abcb5 – ABC transporter B family member 5 in Danio rerio

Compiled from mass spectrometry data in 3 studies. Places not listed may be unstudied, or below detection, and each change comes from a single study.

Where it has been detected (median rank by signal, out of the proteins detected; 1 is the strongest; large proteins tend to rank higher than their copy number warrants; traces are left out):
liver [rank 2200 of 5200 (1 study)]
embryo [rank 2400 of 3800 (1 study)]
larval trunk [rank 3200 of 5700 (1 study)]